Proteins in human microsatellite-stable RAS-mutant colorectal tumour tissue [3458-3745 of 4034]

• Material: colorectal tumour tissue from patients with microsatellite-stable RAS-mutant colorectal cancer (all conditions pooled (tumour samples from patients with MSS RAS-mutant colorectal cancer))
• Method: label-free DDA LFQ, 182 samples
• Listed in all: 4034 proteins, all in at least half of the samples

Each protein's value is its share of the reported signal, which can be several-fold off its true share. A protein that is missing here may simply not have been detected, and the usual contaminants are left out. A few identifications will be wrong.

rank	gene name	share (ppm)
3458	SNTB2	5.9
3459	TRIM23	5.9
3460	RRAGA	5.9
3461	SLTM	5.9
3462	PIGU	5.9
3463	GATD1	5.8
3464	HKDC1	5.8
3465	GIMAP4	5.8
3466	UFSP2	5.8
3467	COMTD1	5.8
3468	PRKAB1	5.8
3469	ZDHHC3	5.8
3470	NUP50	5.8
3471	RNF20	5.8
3472	PLVAP	5.8
3473	UBE2Q1/UBE2Q2	5.8
3474	ZC3H14	5.8
3475	SLC35B2	5.8
3476	SELENOH	5.7
3477	SNAPIN	5.7
3478	VPS37B	5.7
3479	UBE2O	5.7
3480	TMBIM1	5.7
3481	MMP8	5.7
3482	SDAD1	5.7
3483	ENY2	5.7
3484	LIMD1	5.7
3485	UGT8	5.7
3486	CBFB	5.7
3487	USP47	5.7
3488	RUSF1	5.7
3489	DECR2	5.7
3490	CDH13	5.7
3491	NUDT3	5.7
3492	IGFBP5	5.7
3493	UBXN6	5.7
3494	CFD	5.6
3495	GTPBP1	5.6
3496	PTGS1	5.6
3497	EXOSC4	5.6
3498	ANO6	5.6
3499	HDAC6	5.6
3500	FCSK	5.6
3501	ATG5	5.6
3502	SPAG1	5.6
3503	COG8	5.6
3504	PLIN2	5.6
3505	LMAN2L	5.6
3506	LMF2	5.6
3507	MFAP1	5.6
3508	DKK4	5.6
3509	GATM	5.6
3510	TMEM245	5.6
3511	TFB1M	5.6
3512	DDX47	5.5
3513	CYBRD1	5.5
3514	PPWD1	5.5
3515	CPSF3	5.5
3516	NTMT1	5.5
3517	MYO15B	5.5
3518	TRIP11	5.5
3519	LSM14A	5.5
3520	VCPIP1	5.4
3521	TDP2	5.4
3522	CCDC93	5.4
3523	SLC30A9	5.4
3524	SATB2	5.4
3525	RFC3	5.4
3526	ATP2C1	5.4
3527	GCC2	5.4
3528	DUOX2	5.4
3529	ORMDL1/ORMDL2	5.4
3530	BAZ1B	5.4
3531	SH3BP4	5.4
3532	SCARB1	5.4
3533	SOAT1	5.4
3534	DR1	5.4
3535	XIRP2	5.4
3536	EXOC3	5.3
3537	FCGR3A	5.3
3538	GTF3C5	5.3
3539	RABGGTB	5.3
3540	MFAP2	5.3
3541	WASL	5.3
3542	SIGMAR1	5.3
3543	LPCAT1	5.3
3544	ACOT11	5.3
3545	KDSR	5.3
3546	CORO2A	5.3
3547	LIMS2	5.3
3548	ZC3HAV1L	5.3
3549	TRIR	5.2
3550	RETREG3	5.2
3551	UCK2	5.2
3552	ATAD2	5.2
3553	NEK7	5.2
3554	HPR	5.2
3555	ANO10	5.2
3556	FAM177A1	5.2
3557	DNAJB6	5.2
3558	DNAAF5	5.2
3559	COA4	5.2
3560	PRSS8	5.2
3561	PF4/PF4V1	5.2
3562	FGL2	5.2
3563	NUFIP2	5.2
3564	GPKOW	5.2
3565	RBM15	5.1
3566	BST1	5.1
3567	FCHO2	5.1
3568	HSP90AA4P	5.1
3569	LRRC1	5.1
3570	MTCH1	5.1
3571	RIGI	5.1
3572	POGLUT1	5.1
3573	EHBP1L1	5.1
3574	TMED1	5
3575	OPTN	5
3576	DHTKD1	5
3577	UGT2A3	5
3578	CCDC51	5
3579	MIA2	5
3580	EIF2B5	5
3581	MKNK1	5
3582	VWA1	5
3583	LGALSL	5
3584	EIF4E2	5
3585	GATAD2A	5
3586	RB1	5
3587	LARP4	5
3588	SLC2A3/SLC2A14	5
3589	AKT1	5
3590	ERGIC3	4.9
3591	CWC15	4.9
3592	SMARCA2	4.9
3593	TIMM8B	4.9
3594	ALG3	4.9
3595	ITPR2	4.9
3596	DIMT1	4.9
3597	ACAP2	4.9
3598	HDGFL3	4.9
3599	FRYL	4.9
3600	MCMBP	4.9
3601	MRPS33	4.9
3602	ERGIC2	4.9
3603	EPB42	4.9
3604	TCIRG1	4.9
3605	DHRS1	4.9
3606	AVL9	4.9
3607	ASRGL1	4.8
3608	PELO	4.8
3609	RRAGD/RRAGC	4.8
3610	ISLR	4.8
3611	UBE2G2	4.8
3612	LAMB2	4.8
3613	TRIP4	4.8
3614	ZGPAT	4.8
3615	TMEM30A	4.8
3616	BAG5	4.8
3617	ATAD3B	4.8
3618	UBE2E1/UBE2E2/UBE2E3	4.8
3619	MRPL34	4.8
3620	PDE3A	4.7
3621	MRPS21	4.7
3622	NUB1	4.7
3623	TESC	4.7
3624	BST2	4.7
3625	GAN	4.7
3626	COQ3	4.7
3627	DYSF	4.7
3628	SERPINA6	4.7
3629	MAN1A1	4.7
3630	IREB2	4.6
3631	ANKHD1	4.6
3632	STX3	4.6
3633	DCAF7	4.6
3634	SCO2	4.6
3635	SPIN1/SPIN3	4.6
3636	TBC1D2	4.6
3637	YIF1A	4.6
3638	NOL6	4.6
3639	PCBD2	4.6
3640	HGH1	4.6
3641	FTO	4.6
3642	RHOT1	4.6
3643	CCDC90B	4.6
3644	BRD3	4.5
3645	IRS2	4.5
3646	YTHDF1	4.5
3647	AAMP	4.5
3648	MTIF2	4.5
3649	DTD1	4.5
3650	RBM22	4.5
3651	PPBP	4.5
3652	PRKG1	4.5
3653	DEGS1	4.5
3654	PGLYRP1	4.5
3655	UTP20	4.4
3656	UHRF1	4.4
3657	PCDH1	4.4
3658	IRF3	4.4
3659	HBS1L	4.4
3660	HELZ2	4.4
3661	PROCR	4.4
3662	LAMA3	4.4
3663	SFXN2	4.4
3664	CNOT2	4.3
3665	NUP107	4.3
3666	EXOC8	4.3
3667	FCER1G	4.3
3668	ASPN	4.3
3669	NUP160	4.3
3670	OSBPL2	4.3
3671	ARHGEF2	4.3
3672	CREB1/ATF1	4.3
3673	VPS51	4.3
3674	YY1/YY2	4.3
3675	RING1	4.3
3676	SELENOM	4.3
3677	COG5	4.3
3678	RTF1	4.2
3679	SLC39A14	4.2
3680	RFC1	4.2
3681	STXBP1	4.2
3682	ASPSCR1	4.2
3683	NQO2	4.2
3684	DHX38	4.2
3685	MGAT5	4.2
3686	ENDOG	4.2
3687	PELP1	4.2
3688	NEXN	4.2
3689	ARIH1	4.2
3690	IGLV7-46/IGLV7-43	4.2
3691	STX6	4.2
3692	ATPAF2	4.2
3693	MAPKAPK3	4.2
3694	PLCG1	4.2
3695	MPZL1	4.1
3696	ARL6IP4	4.1
3697	FBXO7	4.1
3698	NPC1	4.1
3699	TIMM10	4.1
3700	CACNA2D1	4.1
3701	MRPS24	4.1
3702	POLE3	4.1
3703	LPCAT4	4.1
3704	PPP1R14B	4.1
3705	DCK	4.1
3706	DENND4C	4.1
3707	HRAS	4.1
3708	ERI3	4.1
3709	SHPK	4.1
3710	MAD1L1	4.1
3711	PYCR3	4.1
3712	EXOSC7	4.1
3713	ELMO3	4.1
3714	DIDO1	4.1
3715	RNASE4	4.1
3716	CPB2	4
3717	KRR1	4
3718	KDELR1	4
3719	DNAJC1	4
3720	ATL2	4
3721	ITCH	4
3722	CLASP2	4
3723	BIRC6	4
3724	TNFAIP2	4
3725	MTG1	4
3726	CYB5R2	4
3727	MVK	4
3728	TOR1A	4
3729	UBE2G1	4
3730	GALNT12	4
3731	DACH1	4
3732	SUMO3	4
3733	NUDT16	4
3734	LSM14B	4
3735	KPNA6/KPNA5	4
3736	FABP4	4
3737	RFC2	4
3738	IPO8	3.9
3739	CERS6	3.9
3740	SCAF11	3.9
3741	TIMM23/TIMM23B	3.9
3742	ACAD8	3.9
3743	TBCC	3.9
3744	TMED3	3.9
3745	NDE1	3.9